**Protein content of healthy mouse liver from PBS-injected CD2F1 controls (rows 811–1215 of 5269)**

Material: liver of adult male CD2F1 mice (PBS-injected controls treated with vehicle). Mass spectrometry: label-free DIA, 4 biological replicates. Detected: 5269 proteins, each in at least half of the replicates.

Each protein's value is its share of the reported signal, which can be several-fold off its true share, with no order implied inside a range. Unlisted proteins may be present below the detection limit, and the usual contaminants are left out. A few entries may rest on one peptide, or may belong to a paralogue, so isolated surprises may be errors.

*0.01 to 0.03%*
Gene	Description
A1cf	APOBEC1 complementation factor
Aacs	Acetoacetyl-CoA synthetase
Abca8a	ABC-type organic anion transporter ABCA8A
Abcb11	Bile salt export pump
Abcc2	ATP-binding cassette sub-family C member 2
Abce1	ATP-binding cassette sub-family E member 1
Acad11	Acyl-CoA dehydrogenase family member 11
Acad9	Complex I assembly factor ACAD9, mitochondrial
Acbd5	Acyl-CoA-binding domain-containing protein 5
Acin1	Apoptotic chromatin condensation inducer in the nucleus
Acot13	Acyl-coenzyme A thioesterase 13
Acp1	Low molecular weight phosphotyrosine protein phosphatase
Acp6	Lysophosphatidic acid phosphatase type 6
Acsm3	Acyl-coenzyme A synthetase ACSM3, mitochondrial
Acss2	Acetyl-coenzyme A synthetase, cytoplasmic
Actr2	Actin-related protein 2
Acy1	Aminoacylase-1
Adhfe1	Hydroxyacid-oxoacid transhydrogenase, mitochondrial
Agpat2	1-acyl-sn-glycerol-3-phosphate acyltransferase beta
Ahsg	Alpha-2-HS-glycoprotein
Ak4	Adenylate kinase 4, mitochondrial
Akr1d1	Aldo-keto reductase family 1 member D1
Aldoa	Fructose-bisphosphate aldolase A
Amdhd1	Probable imidazolonepropionase
Anp32a	Acidic leucine-rich nuclear phosphoprotein 32 family member A
Anp32b	Acidic leucine-rich nuclear phosphoprotein 32 family member B
Anpep	Aminopeptidase N
Anxa7	Annexin A7
Ap1b1	AP-1 complex subunit beta-1
Ap1m1	AP-1 complex subunit mu-1
Ap2a2	AP-2 complex subunit alpha-2
Apeh	Acylamino-acid-releasing enzyme
Apoc1	Apolipoprotein C-I
Apoh	Beta-2-glycoprotein 1
Apool	MICOS complex subunit Mic27
Arcn1	Coatomer subunit delta
Arf6	ADP-ribosylation factor 6
Arl3	ADP-ribosylation factor-like protein 3
Arpc5	Actin-related protein 2/3 complex subunit 5
Arpc5l	Actin-related protein 2/3 complex subunit 5-like protein
Asgr1	Asialoglycoprotein receptor 1
Aspg	60 kDa lysophospholipase
Atg4b	Cysteine protease ATG4B
Atic	Bifunctional purine biosynthesis protein ATIC
Atl3	Atlastin-3
Atp11c	Phospholipid-transporting ATPase 11C
Atp1b3	Sodium/potassium-transporting ATPase subunit beta-3
Atp5mj	ATP synthase F(0) complex subunit j, mitochondrial
Auh	Methylglutaconyl-CoA hydratase, mitochondrial
B2m	Beta-2-microglobulin
Bbox1	Gamma-butyrobetaine dioxygenase
Bpnt1	3'(2'),5'-bisphosphate nucleotidase 1
Btf3l4	Transcription factor BTF3 homolog 4
Ca1	Carbonic anhydrase 1
Ca5a	Carbonic anhydrase 5A, mitochondrial
Capza2	F-actin-capping protein subunit alpha-2
Carhsp1	Calcium-regulated heat stable protein 1
Cbr4	3-oxoacyl-[acyl-carrier-protein] reductase
Ccs	Copper chaperone for superoxide dismutase
Cct6a	T-complex protein 1 subunit zeta
Cct7	T-complex protein 1 subunit eta
Cdc42	Cell division control protein 42 homolog
Ces1e	Carboxylesterase 1E
Ces2c	Acylcarnitine hydrolase
Cgref1	Cell growth regulator with EF hand domain protein 1
Cisd2	CDGSH iron-sulfur domain-containing protein 2
Cldn1	Claudin-1
Clic4	Chloride intracellular channel protein 4
Clybl	Citramalyl-CoA lyase, mitochondrial
Cmas	N-acylneuraminate cytidylyltransferase
Cog1	Conserved oligomeric Golgi complex subunit 1
Cog2	Conserved oligomeric Golgi complex subunit 2
Col14a1	Collagen alpha-1(XIV) chain
Col1a2	Collagen alpha-2(I) chain
Col6A3_WT	
Copb2	Coatomer subunit beta'
Cope	Coatomer subunit epsilon
Copg1	Coatomer subunit gamma-1
Cops2	COP9 signalosome complex subunit 2
Cops4	COP9 signalosome complex subunit 4
Cox6a1	Cytochrome c oxidase subunit 6A1, mitochondrial
Creg1	Protein CREG1
Crip2	Cysteine-rich protein 2
Cryl1	Lambda-crystallin homolog
Cstb	Cystatin-B
Cstf1	Cleavage stimulation factor subunit 1
Ctnna1	Catenin alpha-1
Ctnnb1	Catenin beta-1
Ctnnd1	Catenin delta-1
Ctsz	Cathepsin Z
Cuta	Protein CutA
Cyp2c23	Cytochrome P450 2C44
Cyp2j5	Cytochrome P450 2J5
Cyp4a12b	Cytochrome P450 4A12B
Cyp51a1	Lanosterol 14-alpha demethylase
Dars1	Aspartate--tRNA ligase, cytoplasmic
Dctn2	Dynactin subunit 2
Dcxr	L-xylulose reductase
Ddah1	N(G),N(G)-dimethylarginine dimethylaminohydrolase 1
Ddb1	DNA damage-binding protein 1
Ddx1	ATP-dependent RNA helicase DDX1
Ddx5	Probable ATP-dependent RNA helicase DDX5
Ddx6	Probable ATP-dependent RNA helicase DDX6
Decr2	Peroxisomal 2,4-dienoyl-CoA reductase [(3E)-enoyl-CoA-producing]
Dglucy	D-glutamate cyclase, mitochondrial
Dhcr7	7-dehydrocholesterol reductase
Dhfr	Dihydrofolate reductase
Dhrs7b	Dehydrogenase/reductase SDR family member 7B
Dhx29	ATP-dependent RNA helicase DHX29
Dnaja1	DnaJ homolog subfamily A member 1
Dnaja2	DnaJ homolog subfamily A member 2
Dnaja3	DnaJ homolog subfamily A member 3, mitochondrial
Dnajc11	DnaJ homolog subfamily C member 11
Dnm1l	Dynamin-1-like protein
Dpp3	Dipeptidyl peptidase 3
Dpyd	Dihydropyrimidine dehydrogenase [NADP(+)]
Dynll2	Dynein light chain 2, cytoplasmic
Echdc1	Ethylmalonyl-CoA decarboxylase
Echdc3	Enoyl-CoA hydratase domain-containing protein 3, mitochondrial
Eif2s2	Eukaryotic translation initiation factor 2 subunit 2
Eif2s3x	Eukaryotic translation initiation factor 2 subunit 3, X-linked
Eif3c	Eukaryotic translation initiation factor 3 subunit C
Eif3g	Eukaryotic translation initiation factor 3 subunit G
Eif3j1	Eukaryotic translation initiation factor 3 subunit J-A
Eif4g1	Eukaryotic translation initiation factor 4 gamma 1
Eif4h	Eukaryotic translation initiation factor 4H
Eif5b	Eukaryotic translation initiation factor 5B
Eif6	Eukaryotic translation initiation factor 6
Elovl5	Very long chain fatty acid elongase 5
Entpd5	Ectonucleoside triphosphate diphosphohydrolase 5
Ephb3	Ephrin type-B receptor 3
Erap1	Endoplasmic reticulum aminopeptidase 1
Erh	Enhancer of rudimentary homolog
Erp29	Endoplasmic reticulum resident protein 29
Etnppl	Ethanolamine-phosphate phospho-lyase
Ewsr1	RNA-binding protein EWS
F2	Prothrombin
Faah	Fatty-acid amide hydrolase 1
Fabp5	Fatty acid-binding protein 5
Fads1	Acyl-CoA (8-3)-desaturase
Fads6	Fatty acid desaturase 6
Fahd2a	Oxaloacetate tautomerase Fahd2a, mitochondrial
Fam162a	Protein FAM162A
Farsb	Phenylalanine--tRNA ligase beta subunit
Fau	Ubiquitin-like FUBI-ribosomal protein eS30 fusion protein
Fbl	rRNA 2'-O-methyltransferase fibrillarin
Fech	Ferrochelatase, mitochondrial
Fggy	FGGY carbohydrate kinase domain-containing protein
Fkbp11	Peptidyl-prolyl cis-trans isomerase FKBP11
Fkbp1a	Peptidyl-prolyl cis-trans isomerase FKBP1A
Fkbp4	Peptidyl-prolyl cis-trans isomerase FKBP4
Flad1	FAD synthase
Fn1	Fibronectin
Fus	RNA-binding protein FUS
G6pc1	Glucose-6-phosphatase catalytic subunit 1
Gaa	Lysosomal alpha-glucosidase
Galk1	Galactokinase
Gas2	Growth arrest-specific protein 2
Gck	Hexokinase-4
Gcsh	Glycine cleavage system H protein, mitochondrial
Gda	Guanine deaminase
Ggact	Gamma-glutamylaminecyclotransferase
Gk	Glycerol kinase
Gldc	Glycine dehydrogenase (decarboxylating), mitochondrial
Glg1	Golgi apparatus protein 1
Glyctk	Glycerate kinase
Gmppb	Mannose-1-phosphate guanylyltransferase catalytic subunit beta
Gnb2	Guanine nucleotide-binding protein G(I)/G(S)/G(T) subunit beta-2
Gne	Bifunctional UDP-N-acetylglucosamine 2-epimerase/N-acetylmannosamine kinase
Gpam	Glycerol-3-phosphate acyltransferase 1, mitochondrial
Gphn	Gephyrin
Gpi	Glucose-6-phosphate isomerase
Gpt2	Alanine aminotransferase 2
Gss	Glutathione synthetase
Gstm6	Glutathione S-transferase Mu 6
Gstt2	Glutathione S-transferase theta-2
H3c2	Histone H3.2
H6pd	GDH/6PGL endoplasmic bifunctional protein
Hdgf	Hepatoma-derived growth factor
Hdhd3	Haloacid dehalogenase-like hydrolase domain-containing protein 3
Hibch	3-hydroxyisobutyryl-CoA hydrolase, mitochondrial
Hm13	Signal peptide peptidase
Hnrnpa1	Heterogeneous nuclear ribonucleoprotein A1
Hnrnpc	Heterogeneous nuclear ribonucleoproteins C1/C2
Hnrnpm	Heterogeneous nuclear ribonucleoprotein M
Hnrnpu	Heterogeneous nuclear ribonucleoprotein U
Hprt1	Hypoxanthine-guanine phosphoribosyltransferase
Hpx	Hemopexin
Hsd17b2	Estradiol 17-beta-dehydrogenase 2
Hsd3b3	3 beta-hydroxysteroid dehydrogenase/Delta 5-->4-isomerase type 3
Hsd3b7	3 beta-hydroxysteroid dehydrogenase type 7
Hsdl2	Hydroxysteroid dehydrogenase-like protein 2
Hspa4	Heat shock 70 kDa protein 4
Hspg2	Basement membrane-specific heparan sulfate proteoglycan core protein
Hsph1	Heat shock protein 105 kDa
Hykk	Hydroxylysine kinase
Iars1	Isoleucine--tRNA ligase, cytoplasmic
Ide	Insulin-degrading enzyme
Idh3a	Isocitrate dehydrogenase [NAD] subunit alpha, mitochondrial
Idi1	Isopentenyl-diphosphate Delta-isomerase 1
Ifi35	Interferon-induced 35 kDa protein homolog
Ighg/Ighg2a	Ig gamma-2A chain C region, A allele
Iigp1	Interferon-inducible GTPase 1
Isoc2a	Isochorismatase domain-containing protein 2A
Itpr1	Inositol 1,4,5-trisphosphate-gated calcium channel ITPR1
Klc1	Kinesin light chain 1
Kyat1	Kynurenine--oxoglutarate transaminase 1
Lactb	Serine beta-lactamase-like protein LACTB, mitochondrial
Lbr	Delta(14)-sterol reductase LBR
Ldhb	L-lactate dehydrogenase B chain
Lima1	LIM domain and actin-binding protein 1
Lmna	Prelamin-A/C
Lmnb1	Lamin-B1
Lonp2	Lon protease homolog 2, peroxisomal
Lta4h	Leukotriene A-4 hydrolase
Mcfd2	Multiple coagulation factor deficiency protein 2 homolog
Mfn2	Mitofusin-2
Mpc2	Mitochondrial pyruvate carrier 2
Mtap	S-methyl-5'-thioadenosine phosphorylase
Mtco1	Cytochrome c oxidase subunit 1
Mtdh	Protein LYRIC
Mtmr1	Phosphatidylinositol-3-phosphate phosphatase MTMR1
Mtnd1	NADH-ubiquinone oxidoreductase chain 1
Mtpn	Myotrophin
Mtx1	Metaxin-1
Mup20	Major urinary protein 20
Mvp	Major vault protein
Myl12b	Myosin regulatory light chain 12B
Myo18a	Unconventional myosin-XVIIIa
Myo1e	Unconventional myosin-Ie
Naprt	Nicotinate phosphoribosyltransferase
Nasp	Nuclear autoantigenic sperm protein
Nat8f1	N-acetyltransferase 8F1
Ncbp3	Nuclear cap-binding protein subunit 3
Ndufa1	NADH dehydrogenase [ubiquinone] 1 alpha subcomplex subunit 1
Ndufa5	NADH dehydrogenase [ubiquinone] 1 alpha subcomplex subunit 5
Ndufa7	NADH dehydrogenase [ubiquinone] 1 alpha subcomplex subunit 7
Ndufab1	Acyl carrier protein, mitochondrial
Ndufb1	NADH dehydrogenase [ubiquinone] 1 beta subcomplex subunit 1
Ndufb11	NADH dehydrogenase [ubiquinone] 1 beta subcomplex subunit 11, mitochondrial
Ndufb2	NADH dehydrogenase [ubiquinone] 1 beta subcomplex subunit 2, mitochondrial
Ndufb4	NADH dehydrogenase [ubiquinone] 1 beta subcomplex subunit 4
Ndufs5	NADH dehydrogenase [ubiquinone] iron-sulfur protein 5
Ndufs6	NADH dehydrogenase [ubiquinone] iron-sulfur protein 6, mitochondrial
Nisch	Nischarin
Nit1	Deaminated glutathione amidase
Nomo1	BOS complex subunit NOMO1
Nsf	Vesicle-fusing ATPase
Nsfl1c	NSFL1 cofactor p47
Ogt	UDP-N-acetylglucosamine--peptide N-acetylglucosaminyltransferase 110 kDa subunit
Ola1	Obg-like ATPase 1
Ostc	Oligosaccharyltransferase complex subunit OSTC
Oxsr1	Serine/threonine-protein kinase OSR1
P18528	Ig heavy chain V region 6.96
Paics	Bifunctional phosphoribosylaminoimidazole carboxylase/phosphoribosylaminoimidazole succinocarboxamide synthetase
Pcyox1	Prenylcysteine oxidase 1
Pcyt2	Ethanolamine-phosphate cytidylyltransferase
Pdcd6ip	Programmed cell death 6-interacting protein
Pdlim1	PDZ and LIM domain protein 1
Pds5a	Sister chromatid cohesion protein PDS5 homolog A
Pex11b	Peroxisomal membrane protein 11B
Pgd	6-phosphogluconate dehydrogenase, decarboxylating
Phyh	Phytanoyl-CoA dioxygenase, peroxisomal
Pitrm1	Presequence protease, mitochondrial
Pkm	Pyruvate kinase PKM
Pla2g15	Lysosomal phospholipase A and acyltransferase
Plg	Plasminogen
Plin2	Perilipin-2
Plpbp	Pyridoxal phosphate homeostasis protein
Pls3	Plastin-3
Pmm2	Phosphomannomutase 2
Pmpcb	Mitochondrial-processing peptidase subunit beta
Pnpo	Pyridoxine-5'-phosphate oxidase
Ppid	Peptidyl-prolyl cis-trans isomerase D
Ppp2r1a	Serine/threonine-protein phosphatase 2A 65 kDa regulatory subunit A alpha isoform
Preb	Guanine nucleotide-exchange factor SEC12
Prxl2a	Peroxiredoxin-like 2A
Psma2	Proteasome subunit alpha type-2
Psma4	Proteasome subunit alpha type-4
Psma5	Proteasome subunit alpha type-5
Psma7	Proteasome subunit alpha type-7
Psmb2	Proteasome subunit beta type-2
Psmb4	Proteasome subunit beta type-4
Psmb7	Proteasome subunit beta type-7
Psmc4	26S proteasome regulatory subunit 6B
Psmc6	26S proteasome regulatory subunit 10B
Psmd11	26S proteasome non-ATPase regulatory subunit 11
Psmd13	26S proteasome non-ATPase regulatory subunit 13
Psmd14	26S proteasome non-ATPase regulatory subunit 14
Psmd2	26S proteasome non-ATPase regulatory subunit 2
Psmd4	26S proteasome non-ATPase regulatory subunit 4
Psmd5	26S proteasome non-ATPase regulatory subunit 5
Psmd7	26S proteasome non-ATPase regulatory subunit 7
Ptgr2	Prostaglandin reductase 2
Ptpa	Serine/threonine-protein phosphatase 2A activator
Ptprc	Receptor-type tyrosine-protein phosphatase C
Pura	Transcriptional activator protein Pur-alpha
Qars1	Glutamine--tRNA ligase
Rab10	Ras-related protein Rab-10
Rab14	Ras-related protein Rab-14
Rab18	Ras-related protein Rab-18
Rab5c	Ras-related protein Rab-5C
Rab7a	Ras-related protein Rab-7a
Ran	GTP-binding nuclear protein Ran
Rangap1	Ran GTPase-activating protein 1
Rars1	Arginine--tRNA ligase, cytoplasmic
Rbbp4	Histone-binding protein RBBP4
Retsat	All-trans-retinol 13,14-reductase
Rmdn3	Regulator of microtubule dynamics protein 3
Rpl22l1	Ribosomal protein eL22-like 1
Rpl29	Large ribosomal subunit protein eL29
Rpl34	Large ribosomal subunit protein eL34
Rpl37a	Large ribosomal subunit protein eL43
Rps27	Small ribosomal subunit protein eS27
Rtn4ip1	NAD(P)H oxidoreductase RTN4IP1, mitochondrial
RTRAF	RNA transcription, translation and transport factor protein
Samm50	Sorting and assembly machinery component 50 homolog
Sars1	Serine--tRNA ligase, cytoplasmic
Sbf1	Myotubularin-related protein 5
Scarb2	Lysosome membrane protein 2
Scrn2	Secernin-2
Sdhc	Succinate dehydrogenase cytochrome b560 subunit, mitochondrial
Sec11a	Signal peptidase complex catalytic subunit SEC11A
Sec23a	Protein transport protein Sec23A
Sec24a	Protein transport protein Sec24A
Sec31a	Protein transport protein Sec31A
Sec61a1	Protein transport protein Sec61 subunit alpha isoform 1
Sephs2	Selenide, water dikinase 2
Serpina1b	Alpha-1-antitrypsin 1-2
Set	Protein SET
Sfxn2	Sideroflexin-2
Sh3bgrl	Adapter Sh3bgrl
Shpk	Sedoheptulokinase
Six4	Homeobox protein SIX4
Slc10a1	Hepatic sodium/bile acid cotransporter
Slc25a22	Mitochondrial glutamate carrier 1
Slc29a1	Equilibrative nucleoside transporter 1
Slc38a3	Sodium-coupled neutral amino acid transporter 3
Slc4a1	Band 3 anion transport protein
Slco1a1	Solute carrier organic anion transporter family member 1A1
Snu13	NHP2-like protein 1
Sptbn1	Spectrin beta chain, non-erythrocytic 1
Srm	Spermidine synthase
Srp54	Signal recognition particle subunit SRP54
Srr	Serine racemase
Srsf2	Serine/arginine-rich splicing factor 2
Srsf3	Serine/arginine-rich splicing factor 3
Srsf7	Serine/arginine-rich splicing factor 7
Ssr3	Translocon-associated protein subunit gamma
Stbd1	Starch-binding domain-containing protein 1
Stoml2	Stomatin-like protein 2, mitochondrial
Strap	Serine-threonine kinase receptor-associated protein
Stx4	Syntaxin-4
Sugct	Succinyl-CoA:glutarate CoA-transferase
Sult1d1	Sulfotransferase 1 family member D1
Supt16h	FACT complex subunit SPT16
Surf1	Surfeit locus protein 1
Syncrip	Heterogeneous nuclear ribonucleoprotein Q
Taco1	Translational activator of cytochrome c oxidase 1
Tagln2	Transgelin-2
Tbc1d9b	TBC1 domain family member 9B
Tbcel	Tubulin-specific chaperone cofactor E-like protein
Thrsp	Thyroid hormone-inducible hepatic protein
Timm44	Mitochondrial import inner membrane translocase subunit TIM44
Tln1	Talin-1
Tmed10	Transmembrane emp24 domain-containing protein 10
Tmed5	Transmembrane emp24 domain-containing protein 5
Tmem14c	Transmembrane protein 14C
Tmem19	Transmembrane protein 19
Tmem30a	Cell cycle control protein 50A
Tmem97	Sigma intracellular receptor 2
Tollip	Toll-interacting protein
Tomm70	Mitochondrial import receptor subunit TOM70
Tpm1	Tropomyosin alpha-1 chain
Tpp2	Tripeptidyl-peptidase 2
Tpr	Nucleoprotein TPR
Trim28	Transcription intermediary factor 1-beta
Trim43a	Tripartite motif-containing protein 43A
Trip12	E3 ubiquitin-protein ligase TRIP12
Ttc36	Tetratricopeptide repeat protein 36
Tubb3	Tubulin beta-3 chain
Txndc12	Thioredoxin domain-containing protein 12
Txnl1	Thioredoxin-like protein 1
Txnrd2	Thioredoxin reductase 2, mitochondrial
Ube2k	Ubiquitin-conjugating enzyme E2 K
Ube2l3	Ubiquitin-conjugating enzyme E2 L3
Ufd1	Ubiquitin recognition factor in ER-associated degradation protein 1
Uggt1	UDP-glucose:glycoprotein glucosyltransferase 1
Ugt1a9	UDP-glucuronosyltransferase 1A9
Uqcr11	Cytochrome b-c1 complex subunit 10
Urad	2-oxo-4-hydroxy-4-carboxy-5-ureidoimidazoline decarboxylase
Urod	Uroporphyrinogen decarboxylase
Usp5	Ubiquitin carboxyl-terminal hydrolase 5
Vapa	Vesicle-associated membrane protein-associated protein A
Vapb	Vesicle-associated membrane protein-associated protein B
Vim	Vimentin
Vps45	Vacuolar protein sorting-associated protein 45
Vwa8	von Willebrand factor A domain-containing protein 8
Washc2	WASH complex subunit 2
Wipi1	WD repeat domain phosphoinositide-interacting protein 1
Xylb	Xylulose kinase
Yars1	Tyrosine--tRNA ligase, cytoplasmic
Ybx1	Y-box-binding protein 1
Ywhab	14-3-3 protein beta/alpha
Ywhah	14-3-3 protein eta